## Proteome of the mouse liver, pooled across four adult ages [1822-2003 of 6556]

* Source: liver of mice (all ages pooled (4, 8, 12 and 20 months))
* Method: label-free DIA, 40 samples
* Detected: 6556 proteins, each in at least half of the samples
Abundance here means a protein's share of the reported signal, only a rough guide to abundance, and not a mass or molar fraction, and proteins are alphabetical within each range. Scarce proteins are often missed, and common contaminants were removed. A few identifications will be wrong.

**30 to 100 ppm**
{"gene_name": "2210010C04Rik", "protein_id": "Q9CPN9", "name": "RIKEN cDNA 2210010C04 gene"}
{"gene_name": "A1cf", "protein_id": "Q5YD48", "name": "APOBEC1 complementation factor"}
{"gene_name": "A430005L14Rik", "protein_id": "E9PUH0", "name": "RIKEN cDNA A430005L14 gene"}
{"gene_name": "Acad12", "protein_id": "D3Z7X0", "name": "Acyl-Coenzyme A dehydrogenase family, member 12"}
{"gene_name": "Acot3", "protein_id": "Q9QYR7", "name": "Acyl-coenzyme A thioesterase 3"}
{"gene_name": "Acsm3", "protein_id": "Q3UNX5", "name": "Acyl-coenzyme A synthetase ACSM3, mitochondrial"}
{"gene_name": "Acss3", "protein_id": "Q14DH7", "name": "Acyl-CoA synthetase short-chain family member 3, mitochondrial"}
{"gene_name": "Acyp1", "protein_id": "P56376", "name": "Acylphosphatase-1"}
{"gene_name": "Adrm1", "protein_id": "Q9JKV1", "name": "Proteasomal ubiquitin receptor ADRM1"}
{"gene_name": "Anxa2", "protein_id": "P07356", "name": "Annexin A2"}
{"gene_name": "Ap2b1", "protein_id": "Q9DBG3", "name": "AP-2 complex subunit beta"}
{"gene_name": "Ap3d1", "protein_id": "O54774", "name": "AP-3 complex subunit delta-1"}
{"gene_name": "Apob", "protein_id": "E9Q414", "name": "Apolipoprotein B-100"}
{"gene_name": "Arfgap3", "protein_id": "Q9D8S3", "name": "ADP-ribosylation factor GTPase-activating protein 3"}
{"gene_name": "Arih1", "protein_id": "Q9Z1K5", "name": "E3 ubiquitin-protein ligase ARIH1"}
{"gene_name": "Armc1", "protein_id": "Q9D7A8", "name": "Armadillo repeat-containing protein 1"}
{"gene_name": "Arpc1a", "protein_id": "Q9R0Q6", "name": "Actin-related protein 2/3 complex subunit 1A"}
{"gene_name": "Atg3", "protein_id": "Q9CPX6", "name": "Ubiquitin-like-conjugating enzyme ATG3"}
{"gene_name": "Atl3", "protein_id": "Q91YH5", "name": "Atlastin-3"}
{"gene_name": "Atp11c", "protein_id": "Q9QZW0", "name": "Phospholipid-transporting ATPase 11C"}
{"gene_name": "Bcl7c", "protein_id": "O08664", "name": "B-cell CLL/lymphoma 7 protein family member C"}
{"gene_name": "Bgn", "protein_id": "P28653", "name": "Biglycan"}
{"gene_name": "Bnip3", "protein_id": "O55003", "name": "BCL2/adenovirus E1B 19 kDa protein-interacting protein 3"}
{"gene_name": "C4b", "protein_id": "P01029", "name": "Complement C4-B"}
{"gene_name": "Capns1", "protein_id": "O88456", "name": "Calpain small subunit 1"}
{"gene_name": "Cdh1", "protein_id": "P09803", "name": "Cadherin-1"}
{"gene_name": "Cdkn1b", "protein_id": "P46414", "name": "Cyclin-dependent kinase inhibitor 1B"}
{"gene_name": "Cdkn2aip", "protein_id": "Q8BI72", "name": "CDKN2A-interacting protein"}
{"gene_name": "Cdkn2c", "protein_id": "Q60772", "name": "Cyclin-dependent kinase 4 inhibitor C"}
{"gene_name": "Cebpa", "protein_id": "P53566", "name": "CCAAT/enhancer-binding protein alpha"}
{"gene_name": "Cebpb", "protein_id": "P28033", "name": "CCAAT/enhancer-binding protein beta"}
{"gene_name": "Chil3", "protein_id": "O35744", "name": "Chitinase-like protein 3"}
{"gene_name": "Clpx", "protein_id": "Q9JHS4", "name": "ATP-dependent clpX-like chaperone, mitochondrial"}
{"gene_name": "Col5a1", "protein_id": "O88207", "name": "Collagen alpha-1(V) chain"}
{"gene_name": "Copg1", "protein_id": "Q9QZE5", "name": "Coatomer subunit gamma-1"}
{"gene_name": "Coro1c", "protein_id": "Q9WUM4", "name": "Coronin-1C"}
{"gene_name": "Crk", "protein_id": "Q64010", "name": "Adapter molecule crk"}
{"gene_name": "Cryl1", "protein_id": "Q99KP3", "name": "Lambda-crystallin homolog"}
{"gene_name": "Ctnnb1", "protein_id": "Q02248", "name": "Catenin beta-1"}
{"gene_name": "Cyp4v2", "protein_id": "Q9DBW0", "name": "Cytochrome P450 4V2"}
{"gene_name": "Dap", "protein_id": "Q91XC8", "name": "Death-associated protein 1"}
{"gene_name": "Dazap1", "protein_id": "Q9JII5", "name": "DAZ-associated protein 1"}
{"gene_name": "Dcun1d1", "protein_id": "Q9QZ73", "name": "DCN1-like protein 1"}
{"gene_name": "Dnaja3", "protein_id": "Q99M87", "name": "DnaJ homolog subfamily A member 3, mitochondrial"}
{"gene_name": "Dnajb4", "protein_id": "Q9D832", "name": "DnaJ homolog subfamily B member 4"}
{"gene_name": "Dnajc11", "protein_id": "Q5U458", "name": "DnaJ homolog subfamily C member 11"}
{"gene_name": "Dnajc3", "protein_id": "Q91YW3", "name": "DnaJ homolog subfamily C member 3"}
{"gene_name": "Dpysl2", "protein_id": "O08553", "name": "Dihydropyrimidinase-related protein 2"}
{"gene_name": "Ehd1", "protein_id": "Q9WVK4", "name": "EH domain-containing protein 1"}
{"gene_name": "Eif4a2", "protein_id": "P10630", "name": "Eukaryotic initiation factor 4A-II"}
{"gene_name": "Eif4a3", "protein_id": "Q91VC3", "name": "Eukaryotic initiation factor 4A-III"}
{"gene_name": "Elovl5", "protein_id": "Q8BHI7", "name": "Very long chain fatty acid elongase 5"}
{"gene_name": "Emd", "protein_id": "O08579", "name": "Emerin"}
{"gene_name": "Enpp4", "protein_id": "Q8BTJ4", "name": "Bis(5'-adenosyl)-triphosphatase enpp4"}
{"gene_name": "Ensa", "protein_id": "P60840", "name": "Alpha-endosulfine"}
{"gene_name": "Eps15l1", "protein_id": "Q60902", "name": "Epidermal growth factor receptor substrate 15-like 1"}
{"gene_name": "Etf1", "protein_id": "Q8BWY3", "name": "Eukaryotic peptide chain release factor subunit 1"}
{"gene_name": "Fam107b", "protein_id": "Q3TGF2", "name": "Protein FAM107B"}
{"gene_name": "Fam25a", "protein_id": "Q8CF02", "name": "Protein FAM25A"}
{"gene_name": "Farsb", "protein_id": "Q9WUA2", "name": "Phenylalanine--tRNA ligase beta subunit"}
{"gene_name": "Fip1l1", "protein_id": "Q9D824", "name": "Pre-mRNA 3'-end-processing factor FIP1"}
{"gene_name": "Folr2", "protein_id": "Q05685", "name": "Folate receptor beta"}
{"gene_name": "Frrs1", "protein_id": "A0A0G2JFP4", "name": "Ferric-chelate reductase 1"}
{"gene_name": "Galt", "protein_id": "Q03249", "name": "Galactose-1-phosphate uridylyltransferase"}
{"gene_name": "Gart", "protein_id": "Q64737", "name": "Trifunctional purine biosynthetic protein adenosine-3"}
{"gene_name": "Gatad2a", "protein_id": "Q8CHY6", "name": "Transcriptional repressor p66 alpha"}
{"gene_name": "Ggcx", "protein_id": "Q9QYC7", "name": "Vitamin K-dependent gamma-carboxylase"}
{"gene_name": "Gnai2", "protein_id": "P08752", "name": "Guanine nucleotide-binding protein G(i) subunit alpha-2"}
{"gene_name": "Gnai3", "protein_id": "Q9DC51", "name": "Guanine nucleotide-binding protein G(i) subunit alpha-3"}
{"gene_name": "Gng12", "protein_id": "Q9DAS9", "name": "Guanine nucleotide-binding protein G(I)/G(S)/G(O) subunit gamma-12"}
{"gene_name": "Golga2", "protein_id": "Q921M4", "name": "Golgin subfamily A member 2"}
{"gene_name": "Golim4", "protein_id": "Q8BXA1", "name": "Golgi integral membrane protein 4"}
{"gene_name": "Gpd2", "protein_id": "Q64521", "name": "Glycerol-3-phosphate dehydrogenase, mitochondrial"}
{"gene_name": "Gusb", "protein_id": "P12265", "name": "Beta-glucuronidase"}
{"gene_name": "Hars1", "protein_id": "Q61035", "name": "Histidine--tRNA ligase, cytoplasmic"}
{"gene_name": "Hdac7", "protein_id": "Q8C2B3", "name": "Histone deacetylase 7"}
{"gene_name": "Hnmt", "protein_id": "Q91VF2", "name": "Histamine N-methyltransferase"}
{"gene_name": "Hnrnph2", "protein_id": "P70333", "name": "Heterogeneous nuclear ribonucleoprotein H2"}
{"gene_name": "Hnrnpl", "protein_id": "Q8R081", "name": "Heterogeneous nuclear ribonucleoprotein L"}
{"gene_name": "Hsd3b7", "protein_id": "Q9EQC1", "name": "3 beta-hydroxysteroid dehydrogenase type 7"}
{"gene_name": "Icam1", "protein_id": "P13597", "name": "Intercellular adhesion molecule 1"}
{"gene_name": "Ide", "protein_id": "Q9JHR7", "name": "Insulin-degrading enzyme"}
{"gene_name": "Ido2", "protein_id": "Q8R0V5", "name": "Indoleamine 2,3-dioxygenase 2"}
{"gene_name": "Ifi204", "protein_id": "P0DOV2", "name": "Interferon-activable protein 204"}
{"gene_name": "Ifi35", "protein_id": "Q9D8C4", "name": "Interferon-induced 35 kDa protein homolog"}
{"gene_name": "Jup", "protein_id": "Q02257", "name": "Junction plakoglobin"}
{"gene_name": "Larp1b", "protein_id": "F6U5V1", "name": "La ribonucleoprotein domain family, member 1B"}
{"gene_name": "Lhpp", "protein_id": "Q9D7I5", "name": "Phospholysine phosphohistidine inorganic pyrophosphate phosphatase"}
{"gene_name": "Lin7a", "protein_id": "Q8JZS0", "name": "Protein lin-7 homolog A"}
{"gene_name": "Lmo7", "protein_id": "F6TFN2", "name": "LIM domain only 7"}
{"gene_name": "Lsm14a", "protein_id": "Q8K2F8", "name": "Protein LSM14 homolog A"}
{"gene_name": "Lsm8", "protein_id": "Q6ZWM4", "name": "U6 snRNA-associated Sm-like protein LSm8"}
{"gene_name": "Lypla2", "protein_id": "Q9WTL7", "name": "Acyl-protein thioesterase 2"}
{"gene_name": "Map7d1", "protein_id": "A2AJI0", "name": "MAP7 domain-containing protein 1"}
{"gene_name": "Mapk1", "protein_id": "P63085", "name": "Mitogen-activated protein kinase 1"}
{"gene_name": "Mapre1", "protein_id": "Q61166", "name": "Microtubule-associated protein RP/EB family member 1"}
{"gene_name": "Mark3", "protein_id": "Q03141", "name": "MAP/microtubule affinity-regulating kinase 3"}
{"gene_name": "Mecr", "protein_id": "Q9DCS3", "name": "Enoyl-[acyl-carrier-protein] reductase, mitochondrial"}
{"gene_name": "Mfap1a/Mfap1b", "protein_id": "C0HKD8", "name": "Microfibrillar-associated protein 1A"}
{"gene_name": "Mgst3", "protein_id": "Q9CPU4", "name": "Glutathione S-transferase 3, mitochondrial"}
{"gene_name": "Mlxipl", "protein_id": "Q99MZ3", "name": "Carbohydrate-responsive element-binding protein"}
{"gene_name": "Msmo1", "protein_id": "Q9CRA4", "name": "Methylsterol monooxygenase 1"}
{"gene_name": "Mtx1", "protein_id": "P47802", "name": "Metaxin-1"}
{"gene_name": "Mvd", "protein_id": "Q99JF5", "name": "Diphosphomevalonate decarboxylase"}
{"gene_name": "Nap1l1", "protein_id": "P28656", "name": "Nucleosome assembly protein 1-like 1"}
{"gene_name": "Necap1", "protein_id": "Q9CR95", "name": "Adaptin ear-binding coat-associated protein 1"}
{"gene_name": "Nectin2", "protein_id": "P32507", "name": "Nectin-2"}
{"gene_name": "Nnmt", "protein_id": "O55239", "name": "Nicotinamide N-methyltransferase"}
{"gene_name": "Nono", "protein_id": "Q99K48", "name": "Non-POU domain-containing octamer-binding protein"}
{"gene_name": "Npc1", "protein_id": "O35604", "name": "NPC intracellular cholesterol transporter 1"}
{"gene_name": "Nup50", "protein_id": "Q9JIH2", "name": "Nuclear pore complex protein Nup50"}
{"gene_name": "Otub1", "protein_id": "Q7TQI3", "name": "Ubiquitin thioesterase OTUB1"}
{"gene_name": "Otud6b", "protein_id": "Q8K2H2", "name": "Deubiquitinase OTUD6B"}
{"gene_name": "Pabpn1", "protein_id": "Q8CCS6", "name": "Polyadenylate-binding protein 2"}
{"gene_name": "Paip1", "protein_id": "Q8VE62", "name": "Polyadenylate-binding protein-interacting protein 1"}
{"gene_name": "Pcyt1a", "protein_id": "P49586", "name": "Choline-phosphate cytidylyltransferase A"}
{"gene_name": "Pdcd6ip", "protein_id": "Q9WU78", "name": "Programmed cell death 6-interacting protein"}
{"gene_name": "Pds5a", "protein_id": "Q6A026", "name": "Sister chromatid cohesion protein PDS5 homolog A"}
{"gene_name": "Pex5", "protein_id": "O09012", "name": "Peroxisomal targeting signal 1 receptor"}
{"gene_name": "Phpt1", "protein_id": "Q9DAK9", "name": "14 kDa phosphohistidine phosphatase"}
{"gene_name": "Pitpnb", "protein_id": "P53811", "name": "Phosphatidylinositol transfer protein beta isoform"}
{"gene_name": "Pla2g12b", "protein_id": "Q99P27", "name": "Group XIIB secretory phospholipase A2-like protein"}
{"gene_name": "Plekha6", "protein_id": "Q7TQG1", "name": "Pleckstrin homology domain-containing family A member 6"}
{"gene_name": "Plg", "protein_id": "P20918", "name": "Plasminogen"}
{"gene_name": "Polr2i", "protein_id": "P60898", "name": "DNA-directed RNA polymerase II subunit RPB9"}
{"gene_name": "Prps1", "protein_id": "Q9D7G0", "name": "Ribose-phosphate pyrophosphokinase 1"}
{"gene_name": "Prrc2a", "protein_id": "Q7TSC1", "name": "Protein PRRC2A"}
{"gene_name": "Psmb8", "protein_id": "P28063", "name": "Proteasome subunit beta type-8"}
{"gene_name": "Ptcd3", "protein_id": "Q14C51", "name": "Small ribosomal subunit protein mS39"}
{"gene_name": "Ptk2", "protein_id": "P34152", "name": "Focal adhesion kinase 1"}
{"gene_name": "Pygo2", "protein_id": "Q3V113", "name": "Pygopus 2"}
{"gene_name": "Qars1", "protein_id": "Q8BML9", "name": "Glutamine--tRNA ligase"}
{"gene_name": "Rab2a", "protein_id": "P53994", "name": "Ras-related protein Rab-2A"}
{"gene_name": "Rab6a", "protein_id": "P35279", "name": "Ras-related protein Rab-6A"}
{"gene_name": "Rbm25", "protein_id": "B2RY56", "name": "RNA-binding protein 25"}
{"gene_name": "Rbm47", "protein_id": "Q91WT8", "name": "RNA-binding protein 47"}
{"gene_name": "Rcn2", "protein_id": "Q8BP92", "name": "Reticulocalbin-2"}
{"gene_name": "Rmdn2", "protein_id": "Q8BSE0", "name": "Regulator of microtubule dynamics protein 2"}
{"gene_name": "Rtn1", "protein_id": "Q8K0T0", "name": "Reticulon-1"}
{"gene_name": "Sap18", "protein_id": "O55128", "name": "Histone deacetylase complex subunit SAP18"}
{"gene_name": "Scarf1", "protein_id": "Q5ND28", "name": "Scavenger receptor class F member 1"}
{"gene_name": "Scrn2", "protein_id": "Q8VCA8", "name": "Secernin-2"}
{"gene_name": "Sec24a", "protein_id": "Q3U2P1", "name": "Protein transport protein Sec24A"}
{"gene_name": "Sec63", "protein_id": "Q8VHE0", "name": "Translocation protein SEC63 homolog"}
{"gene_name": "Septin11", "protein_id": "Q8C1B7", "name": "Septin-11"}
{"gene_name": "Serpinb9", "protein_id": "O08797", "name": "Leukocyte elastase inhibitor"}
{"gene_name": "Slc25a42", "protein_id": "Q8R0Y8", "name": "Mitochondrial coenzyme A transporter SLC25A42"}
{"gene_name": "Slmap", "protein_id": "Q3URD3", "name": "Sarcolemmal membrane-associated protein"}
{"gene_name": "Smarca2", "protein_id": "Q6DIC0", "name": "SWI/SNF-related matrix-associated actin-dependent regulator of chromatin subfamily A member 2"}
{"gene_name": "Snrpa1", "protein_id": "P57784", "name": "U2 small nuclear ribonucleoprotein A'"}
{"gene_name": "Snrpb2", "protein_id": "Q9CQI7", "name": "U2 small nuclear ribonucleoprotein B''"}
{"gene_name": "Srrt", "protein_id": "Q99MR6", "name": "Serrate RNA effector molecule homolog"}
{"gene_name": "Ssb", "protein_id": "P32067", "name": "Lupus La protein homolog"}
{"gene_name": "Stard5", "protein_id": "Q9EPQ7", "name": "StAR-related lipid transfer protein 5"}
{"gene_name": "Steap4", "protein_id": "Q923B6", "name": "Metalloreductase STEAP4"}
{"gene_name": "Stmn1", "protein_id": "P54227", "name": "Stathmin"}
{"gene_name": "Stx17", "protein_id": "Q9D0I4", "name": "Syntaxin-17"}
{"gene_name": "Tapbp", "protein_id": "Q9R233", "name": "Tapasin"}
{"gene_name": "Tm7sf2", "protein_id": "Q71KT5", "name": "Delta(14)-sterol reductase TM7SF2"}
{"gene_name": "Tmbim6", "protein_id": "Q9D2C7", "name": "Bax inhibitor 1"}
{"gene_name": "Tmco1", "protein_id": "Q921L3", "name": "Calcium load-activated calcium channel"}
{"gene_name": "Tmed5", "protein_id": "Q9CXE7", "name": "Transmembrane emp24 domain-containing protein 5"}
{"gene_name": "Tmem19", "protein_id": "Q91W52", "name": "Transmembrane protein 19"}
{"gene_name": "Tmem254", "protein_id": "P0DN89", "name": "Transmembrane protein 254"}
{"gene_name": "Tmem33", "protein_id": "Q9CR67", "name": "Transmembrane protein 33"}
{"gene_name": "Top1", "protein_id": "Q04750", "name": "DNA topoisomerase 1"}
{"gene_name": "Triap1", "protein_id": "Q9D8Z2", "name": "TP53-regulated inhibitor of apoptosis 1"}
{"gene_name": "Tspan9", "protein_id": "Q8BJU2", "name": "Tetraspanin-9"}
{"gene_name": "Tssc4", "protein_id": "Q9JHE7", "name": "U5 small nuclear ribonucleoprotein TSSC4"}
{"gene_name": "Ube2b", "protein_id": "P63147", "name": "Ubiquitin-conjugating enzyme E2 B"}
{"gene_name": "Ubxn7", "protein_id": "Q6P5G6", "name": "UBX domain-containing protein 7"}
{"gene_name": "Ufc1", "protein_id": "Q9CR09", "name": "Ubiquitin-fold modifier-conjugating enzyme 1"}
{"gene_name": "Umps", "protein_id": "P13439", "name": "Uridine 5'-monophosphate synthase"}
{"gene_name": "Uqcc2", "protein_id": "Q9CQY6", "name": "Ubiquinol-cytochrome c reductase complex assembly factor 2"}
{"gene_name": "Usp10", "protein_id": "P52479", "name": "Ubiquitin carboxyl-terminal hydrolase 10"}
{"gene_name": "Usp5", "protein_id": "P56399", "name": "Ubiquitin carboxyl-terminal hydrolase 5"}
{"gene_name": "Washc3", "protein_id": "Q9CR27", "name": "WASH complex subunit 3"}
{"gene_name": "Wipf3", "protein_id": "P0C7L0", "name": "WAS/WASL-interacting protein family member 3"}
{"gene_name": "Ybx3", "protein_id": "Q9JKB3", "name": "Y-box-binding protein 3"}
{"gene_name": "Zcchc8", "protein_id": "Q9CYA6", "name": "Zinc finger CCHC domain-containing protein 8"}
{"gene_name": "Zfand2b", "protein_id": "Q91X58", "name": "AN1-type zinc finger protein 2B"}
{"gene_name": "Zhx3", "protein_id": "Q8C0Q2", "name": "Zinc fingers and homeoboxes protein 3"}